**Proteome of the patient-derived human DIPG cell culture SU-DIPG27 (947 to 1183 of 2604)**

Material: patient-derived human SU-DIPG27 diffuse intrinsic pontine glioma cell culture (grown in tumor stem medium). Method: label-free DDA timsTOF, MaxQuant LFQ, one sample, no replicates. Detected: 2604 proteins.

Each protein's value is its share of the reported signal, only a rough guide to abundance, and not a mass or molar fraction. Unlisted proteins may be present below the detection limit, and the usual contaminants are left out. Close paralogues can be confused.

| Rank | Symbol | Protein | Amount (%) |
| --- | --- | --- | --- |
| 947 | HNRNPH2 | Heterogeneous nuclear ribonucleoprotein H2 | 0.015 |
| 948 | DLST | Dihydrolipoyllysine-residue succinyltransferase component of 2-oxoglutarate dehydrogenase complex, mitochondrial | 0.015 |
| 949 | PSMC2 | 26S proteasome regulatory subunit 7 | 0.015 |
| 950 | GLDC | Glycine dehydrogenase (decarboxylating), mitochondrial | 0.015 |
| 951 | MAT2B | Methionine adenosyltransferase 2 subunit beta | 0.015 |
| 952 | TIMM50 | Mitochondrial import inner membrane translocase subunit TIM50 | 0.015 |
| 953 | GART | Trifunctional purine biosynthetic protein adenosine-3 | 0.015 |
| 954 | PABPC4 | Polyadenylate-binding protein 4 | 0.015 |
| 955 | FANCI | Fanconi anemia group I protein | 0.015 |
| 956 | YWHAG | 14-3-3 protein gamma | 0.015 |
| 957 | CAMK2D | Calcium/calmodulin-dependent protein kinase type II subunit delta | 0.015 |
| 958 | ABCF1 | ATP-binding cassette sub-family F member 1 | 0.015 |
| 959 | COPS3 | COP9 signalosome complex subunit 3 | 0.015 |
| 960 | KDM1A | Lysine-specific histone demethylase 1A | 0.015 |
| 961 | DPYSL4 | Dihydropyrimidinase-related protein 4 | 0.015 |
| 962 | NES | Nestin | 0.014 |
| 963 | PSMA3 | Proteasome subunit alpha type-3 | 0.014 |
| 964 | SOX10 | Transcription factor SOX-10 | 0.014 |
| 965 | RBM10 | RNA-binding protein 10 | 0.014 |
| 966 | GNS | N-acetylglucosamine-6-sulfatase | 0.014 |
| 967 | ACSL3 | Fatty acid CoA ligase Acsl3 | 0.014 |
| 968 | APOB | Apolipoprotein B-100 | 0.014 |
| 969 | USP14 | Ubiquitin carboxyl-terminal hydrolase 14 | 0.014 |
| 970 | U2SURP | U2 snRNP-associated SURP motif-containing protein | 0.014 |
| 971 | DYNLL2 | Dynein light chain 2, cytoplasmic | 0.014 |
| 972 | HCFC1 | Host cell factor 1 | 0.014 |
| 973 | DAP3 | Small ribosomal subunit protein mS29 | 0.014 |
| 974 | PDCD6 | Programmed cell death protein 6 | 0.014 |
| 975 | EIF3A | Eukaryotic translation initiation factor 3 subunit A | 0.014 |
| 976 | EPB41L2 | Band 4.1-like protein 2 | 0.014 |
| 977 | PCYOX1L | Prenylcysteine oxidase 1-like | 0.014 |
| 978 | TRIR | Telomerase RNA component interacting RNase | 0.014 |
| 979 | TCERG1 | Transcription elongation regulator 1 | 0.014 |
| 980 | CARM1 | Histone-arginine methyltransferase CARM1 | 0.014 |
| 981 | ADNP | Activity-dependent neuroprotector homeobox protein | 0.014 |
| 982 | RECQL | ATP-dependent DNA helicase Q1 | 0.014 |
| 983 | MMUT | Methylmalonyl-CoA mutase, mitochondrial | 0.014 |
| 984 | PSMB3 | Proteasome subunit beta type-3 | 0.014 |
| 985 | EIF2S1 | Eukaryotic translation initiation factor 2 subunit 1 | 0.014 |
| 986 | SMC1A | Structural maintenance of chromosomes protein 1A | 0.014 |
| 987 | NDUFS5 | NADH dehydrogenase [ubiquinone] iron-sulfur protein 5 | 0.014 |
| 988 | NCOA5 | Nuclear receptor coactivator 5 | 0.014 |
| 989 | SPCS1 | Signal peptidase complex subunit 1 | 0.014 |
| 990 | CAPN1 | Calpain-1 catalytic subunit | 0.014 |
| 991 | SAMM50 | Sorting and assembly machinery component 50 homolog | 0.014 |
| 992 | NIP7 | 60S ribosome subunit biogenesis protein NIP7 homolog | 0.014 |
| 993 | FDPS | Farnesyl pyrophosphate synthase | 0.014 |
| 994 | STOML2 | Stomatin-like protein 2, mitochondrial | 0.014 |
| 995 | TP53I11 | Tumor protein p53-inducible protein 11 | 0.014 |
| 996 | MAPK1 | Mitogen-activated protein kinase 1 | 0.014 |
| 997 | NCAPH | Condensin complex subunit 2 | 0.014 |
| 998 | MRPL15 | Large ribosomal subunit protein uL15m | 0.014 |
| 999 | EIF5B | Eukaryotic translation initiation factor 5B | 0.014 |
| 1000 | HIRIP3 | HIRA-interacting protein 3 | 0.014 |
| 1001 | GRSF1 | G-rich sequence factor 1 | 0.014 |
| 1002 | MTX2 | Metaxin-2 | 0.014 |
| 1003 | AKR1B1 | Aldo-keto reductase family 1 member B1 | 0.014 |
| 1004 | ISOC2 | Isochorismatase domain-containing protein 2 | 0.014 |
| 1005 | DRG1 | Developmentally-regulated GTP-binding protein 1 | 0.014 |
| 1006 | HMGCS1 | Hydroxymethylglutaryl-CoA synthase, cytoplasmic | 0.014 |
| 1007 | REEP5 | Receptor expression-enhancing protein 5 | 0.014 |
| 1008 | KIF5B | Kinesin-1 heavy chain | 0.014 |
| 1009 | RABL6 | Rab-like protein 6 | 0.014 |
| 1010 | NDUFA4 | Cytochrome c oxidase subunit NDUFA4 | 0.014 |
| 1011 | OAT | Ornithine aminotransferase, mitochondrial | 0.014 |
| 1012 | LRP1 | Prolow-density lipoprotein receptor-related protein 1 | 0.014 |
| 1013 | NCBP1 | Nuclear cap-binding protein subunit 1 | 0.013 |
| 1014 | TUBB6 | Tubulin beta-6 chain | 0.013 |
| 1015 | SH3GLB1 | Endophilin-B1 | 0.013 |
| 1016 | EBNA1BP2 | Probable rRNA-processing protein EBP2 | 0.013 |
| 1017 | TCEAL6 | Transcription elongation factor A protein-like 6 | 0.013 |
| 1018 | ALDOB | Fructose-bisphosphate aldolase B | 0.013 |
| 1019 | HAT1 | Histone acetyltransferase type B catalytic subunit | 0.013 |
| 1020 | CARHSP1 | Calcium-regulated heat-stable protein 1 | 0.013 |
| 1021 | LAMTOR3 | Ragulator complex protein LAMTOR3 | 0.013 |
| 1022 | ARL8A | ADP-ribosylation factor-like protein 8A | 0.013 |
| 1023 | CDS2 | Phosphatidate cytidylyltransferase 2 | 0.013 |
| 1024 | UNC119B | Protein unc-119 homolog B | 0.013 |
| 1025 | NDUFV1 | NADH dehydrogenase [ubiquinone] flavoprotein 1, mitochondrial | 0.013 |
| 1026 | GAMT | Guanidinoacetate N-methyltransferase | 0.013 |
| 1027 | PSMB7 | Proteasome subunit beta type-7 | 0.013 |
| 1028 | MPC2 | Mitochondrial pyruvate carrier 2 | 0.013 |
| 1029 | FLNB | Filamin-B | 0.013 |
| 1030 | PSMA5 | Proteasome subunit alpha type-5 | 0.013 |
| 1031 | RRP15 | RRP15-like protein | 0.013 |
| 1032 | RPA1 | Replication protein A 70 kDa DNA-binding subunit | 0.013 |
| 1033 | HPF1 | Histone PARylation factor 1 | 0.013 |
| 1034 | LETM1 | Mitochondrial proton/calcium exchanger protein | 0.013 |
| 1035 | ATP6V0C | V-type proton ATPase 16 kDa proteolipid subunit c | 0.013 |
| 1036 | PRPF40A | Pre-mRNA-processing factor 40 homolog A | 0.013 |
| 1037 | YWHAH | 14-3-3 protein eta | 0.013 |
| 1038 | NTMT1 | N-terminal Xaa-Pro-Lys N-methyltransferase 1 | 0.013 |
| 1039 | TMEM126A | Transmembrane protein 126A | 0.013 |
| 1040 | ARPC2 | Actin-related protein 2/3 complex subunit 2 | 0.013 |
| 1041 | ELAVL3 | ELAV-like protein 3 | 0.013 |
| 1042 | PIGS | GPI-anchor transamidase component PIGS | 0.013 |
| 1043 | PPME1 | Protein phosphatase methylesterase 1 | 0.013 |
| 1044 | GLUD1 | Glutamate dehydrogenase 1, mitochondrial | 0.013 |
| 1045 | NIT2 | Omega-amidase NIT2 | 0.013 |
| 1046 | FKBP1A | Peptidyl-prolyl cis-trans isomerase FKBP1A | 0.013 |
| 1047 | PTGES2 | Prostaglandin E synthase 2 | 0.013 |
| 1048 | MSI2 | RNA-binding protein Musashi homolog 2 | 0.013 |
| 1049 | CETN2 | Centrin-2 | 0.013 |
| 1050 | SARM1 | NAD(+) hydrolase SARM1 | 0.013 |
| 1051 | SPCS2 | Signal peptidase complex subunit 2 | 0.013 |
| 1052 | GCAT | 2-amino-3-ketobutyrate coenzyme A ligase, mitochondrial | 0.013 |
| 1053 | MMGT1 | ER membrane protein complex subunit 5 | 0.013 |
| 1054 | CLPP | ATP-dependent Clp protease proteolytic subunit, mitochondrial | 0.013 |
| 1055 | HMGN5 | High mobility group nucleosome-binding domain-containing protein 5 | 0.013 |
| 1056 | NOVA1 | RNA-binding protein Nova-1 | 0.013 |
| 1057 | ATP1B3 | Sodium/potassium-transporting ATPase subunit beta-3 | 0.013 |
| 1058 | WDR77 | Methylosome protein WDR77 | 0.013 |
| 1059 | TIMM44 | Mitochondrial import inner membrane translocase subunit TIM44 | 0.013 |
| 1060 | HSPH1 | Heat shock protein 105 kDa | 0.013 |
| 1061 | PSMD6 | 26S proteasome non-ATPase regulatory subunit 6 | 0.013 |
| 1062 | LPL | Lipoprotein lipase | 0.013 |
| 1063 | SIRT2 | NAD-dependent protein deacetylase sirtuin-2 | 0.013 |
| 1064 | PSMD1 | 26S proteasome non-ATPase regulatory subunit 1 | 0.013 |
| 1065 | MCCC2 | Methylcrotonoyl-CoA carboxylase beta chain, mitochondrial | 0.013 |
| 1066 | ATXN2L | Ataxin-2-like protein | 0.013 |
| 1067 | TCOF1 | Treacle protein | 0.013 |
| 1068 | FUBP3 | Far upstream element-binding protein 3 | 0.013 |
| 1069 | ZNF512 | Zinc finger protein 512 | 0.013 |
| 1070 | HUWE1 | E3 ubiquitin-protein ligase HUWE1 | 0.013 |
| 1071 | DECR1 | 2,4-dienoyl-CoA reductase [(3E)-enoyl-CoA-producing], mitochondrial | 0.013 |
| 1072 | SF3B6 | Splicing factor 3B subunit 6 | 0.013 |
| 1073 | UBTF | Nucleolar transcription factor 1 | 0.013 |
| 1074 | RAB21 | Ras-related protein Rab-21 | 0.013 |
| 1075 | DARS2 | Aspartate--tRNA ligase, mitochondrial | 0.012 |
| 1076 | VPS4B | Vacuolar protein sorting-associated protein 4B | 0.012 |
| 1077 | IVD | Isovaleryl-CoA dehydrogenase, mitochondrial | 0.012 |
| 1078 | SORD | Sorbitol dehydrogenase | 0.012 |
| 1079 | RAC3 | Ras-related C3 botulinum toxin substrate 3 | 0.012 |
| 1080 | IPO9 | Importin-9 | 0.012 |
| 1081 | FRG1 | Protein FRG1 | 0.012 |
| 1082 | LIN7A | Protein lin-7 homolog A | 0.012 |
| 1083 | DPYS | Dihydropyrimidinase | 0.012 |
| 1084 | TUBG1/TUBG2 | Tubulin gamma-1 chain | 0.012 |
| 1085 | NHP2 | H/ACA ribonucleoprotein complex subunit 2 | 0.012 |
| 1086 | ADH5 | Alcohol dehydrogenase class-3 | 0.012 |
| 1087 | STX12 | Syntaxin-12 | 0.012 |
| 1088 | NELFE | Negative elongation factor E | 0.012 |
| 1089 | IPO7 | Importin-7 | 0.012 |
| 1090 | GCDH | Glutaryl-CoA dehydrogenase, mitochondrial | 0.012 |
| 1091 | GNAI2 | Guanine nucleotide-binding protein G(i) subunit alpha-2 | 0.012 |
| 1092 | MTA1 | Metastasis-associated protein MTA1 | 0.012 |
| 1093 | MSI1 | RNA-binding protein Musashi homolog 1 | 0.012 |
| 1094 | IDI1 | Isopentenyl-diphosphate Delta-isomerase 1 | 0.012 |
| 1095 | POLR2B | DNA-directed RNA polymerase II subunit RPB2 | 0.012 |
| 1096 | SEC31A | Protein transport protein Sec31A | 0.012 |
| 1097 | LLGL1 | Lethal(2) giant larvae protein homolog 1 | 0.012 |
| 1098 | MRPL11 | Large ribosomal subunit protein uL11m | 0.012 |
| 1099 | CPSF7 | Cleavage and polyadenylation specificity factor subunit 7 | 0.012 |
| 1100 | GRHPR | Glyoxylate reductase/hydroxypyruvate reductase | 0.012 |
| 1101 | MTHFD2 | Bifunctional methylenetetrahydrofolate dehydrogenase/cyclohydrolase, mitochondrial | 0.012 |
| 1102 | DDB1 | DNA damage-binding protein 1 | 0.012 |
| 1103 | SMARCD1 | SWI/SNF-related matrix-associated actin-dependent regulator of chromatin subfamily D member 1 | 0.012 |
| 1104 | SPAG9 | C-Jun-amino-terminal kinase-interacting protein 4 | 0.012 |
| 1105 | NCALD | Neurocalcin-delta | 0.012 |
| 1106 | TPM4 | Tropomyosin alpha-4 chain | 0.012 |
| 1107 | DYNLRB1/DYNLRB2 | Dynein light chain roadblock-type 1 | 0.012 |
| 1108 | TMEM33 | Transmembrane protein 33 | 0.012 |
| 1109 | RAD50 | DNA repair protein RAD50 | 0.012 |
| 1110 | SELENOH | Selenoprotein H | 0.012 |
| 1111 | EIF3B | Eukaryotic translation initiation factor 3 subunit B | 0.012 |
| 1112 | PSMC1 | 26S proteasome regulatory subunit 4 | 0.012 |
| 1113 | PSMD4 | 26S proteasome non-ATPase regulatory subunit 4 | 0.012 |
| 1114 | SMC4 | Structural maintenance of chromosomes protein 4 | 0.012 |
| 1115 | PLOD3 | Multifunctional procollagen lysine hydroxylase and glycosyltransferase LH3 | 0.012 |
| 1116 | SDHB | Succinate dehydrogenase [ubiquinone] iron-sulfur subunit, mitochondrial | 0.012 |
| 1117 | SART3 | Spliceosome associated factor 3, U4/U6 recycling protein | 0.012 |
| 1118 | ATP6V1B2 | V-type proton ATPase subunit B, brain isoform | 0.012 |
| 1119 | SPTBN1 | Spectrin beta chain, non-erythrocytic 1 | 0.012 |
| 1120 | SNX1 | Sorting nexin-1 | 0.012 |
| 1121 | CYFIP1 | Cytoplasmic FMR1-interacting protein 1 | 0.012 |
| 1122 | ABCE1 | ATP-binding cassette sub-family E member 1 | 0.012 |
| 1123 | PYCR2 | Pyrroline-5-carboxylate reductase 2 | 0.012 |
| 1124 | GSPT1 | Eukaryotic peptide chain release factor GTP-binding subunit ERF3A | 0.012 |
| 1125 | HIGD1A | HIG1 domain family member 1A, mitochondrial | 0.012 |
| 1126 | COPB1 | Coatomer subunit beta | 0.012 |
| 1127 | QDPR | Dihydropteridine reductase | 0.012 |
| 1128 | NMT1 | Glycylpeptide N-tetradecanoyltransferase 1 | 0.012 |
| 1129 | LYPLA1 | Acyl-protein thioesterase 1 | 0.012 |
| 1130 | PSMD8 | 26S proteasome non-ATPase regulatory subunit 8 | 0.012 |
| 1131 | RNPEP | Aminopeptidase B | 0.012 |
| 1132 | BUB3 | Mitotic checkpoint protein BUB3 | 0.012 |
| 1133 | ASNS | Asparagine synthetase [glutamine-hydrolyzing] | 0.012 |
| 1134 | SRSF6 | Serine/arginine-rich splicing factor 6 | 0.012 |
| 1135 | MRPL47 | Large ribosomal subunit protein uL29m | 0.012 |
| 1136 | BUD31 | Protein BUD31 homolog | 0.012 |
| 1137 | ARMCX3 | Armadillo repeat-containing X-linked protein 3 | 0.012 |
| 1138 | FTH1 | Ferritin heavy chain | 0.012 |
| 1139 | PELP1 | Proline-, glutamic acid- and leucine-rich protein 1 | 0.012 |
| 1140 | NOC2L | Nucleolar complex protein 2 homolog | 0.011 |
| 1141 | SIGMAR1 | Sigma non-opioid intracellular receptor 1 | 0.011 |
| 1142 | SNRPC | U1 small nuclear ribonucleoprotein C | 0.011 |
| 1143 | LAMP1 | Lysosome-associated membrane glycoprotein 1 | 0.011 |
| 1144 | DDX54 | ATP-dependent RNA helicase DDX54 | 0.011 |
| 1145 | GNL2 | Nucleolar GTP-binding protein 2 | 0.011 |
| 1146 | TFRC | Transferrin receptor protein 1 | 0.011 |
| 1147 | BAG6 | Large proline-rich protein BAG6 | 0.011 |
| 1148 | ARHGEF7 | Rho guanine nucleotide exchange factor 7 | 0.011 |
| 1149 | RCN2 | Reticulocalbin-2 | 0.011 |
| 1150 | CSPG4 | Chondroitin sulfate proteoglycan 4 | 0.011 |
| 1151 | PDCD6IP | Programmed cell death 6-interacting protein | 0.011 |
| 1152 | DYNC1LI1 | Cytoplasmic dynein 1 light intermediate chain 1 | 0.011 |
| 1153 | TCEA1 | Transcription elongation factor A protein 1 | 0.011 |
| 1154 | RAB5B | Ras-related protein Rab-5B | 0.011 |
| 1155 | PRKACB | cAMP-dependent protein kinase catalytic subunit beta | 0.011 |
| 1156 | COTL1 | Coactosin-like protein | 0.011 |
| 1157 | CUSTOS | Protein CUSTOS | 0.011 |
| 1158 | NOL6 | Nucleolar protein 6 | 0.011 |
| 1159 | PDS5A | Sister chromatid cohesion protein PDS5 homolog A | 0.011 |
| 1160 | CYP51A1 | Lanosterol 14-alpha demethylase | 0.011 |
| 1161 | PDE12 | 2',5'-phosphodiesterase 12 | 0.011 |
| 1162 | GTF2F1 | General transcription factor IIF subunit 1 | 0.011 |
| 1163 | APP | Amyloid-beta precursor protein | 0.011 |
| 1164 | PDCD11 | Protein RRP5 homolog | 0.011 |
| 1165 | ENAH | Protein enabled homolog | 0.011 |
| 1166 | LRPAP1 | Alpha-2-macroglobulin receptor-associated protein | 0.011 |
| 1167 | POGZ | Pogo transposable element with ZNF domain | 0.011 |
| 1168 | EXOSC10 | Exosome complex component 10 | 0.011 |
| 1169 | RANBP3 | Ran-binding protein 3 | 0.011 |
| 1170 | PITRM1 | Presequence protease, mitochondrial | 0.011 |
| 1171 | FAM162A | Protein FAM162A | 0.011 |
| 1172 | EIF3L | Eukaryotic translation initiation factor 3 subunit L | 0.011 |
| 1173 | SRSF11 | Serine/arginine-rich splicing factor 11 | 0.011 |
| 1174 | THEM6 | Protein THEM6 | 0.011 |
| 1175 | AGPAT1 | 1-acyl-sn-glycerol-3-phosphate acyltransferase alpha | 0.011 |
| 1176 | RAB8A | Ras-related protein Rab-8A | 0.011 |
| 1177 | GPX7 | Glutathione peroxidase 7 | 0.011 |
| 1178 | TIA1 | Cytotoxic granule associated RNA binding protein TIA1 | 0.011 |
| 1179 | PSMC4 | 26S proteasome regulatory subunit 6B | 0.011 |
| 1180 | TOMM34 | Mitochondrial import receptor subunit TOM34 | 0.011 |
| 1181 | LARP1 | La-related protein 1 | 0.011 |
| 1182 | DDX50 | ATP-dependent RNA helicase DDX50 | 0.011 |
| 1183 | ARPC5 | Actin-related protein 2/3 complex subunit 5 | 0.011 |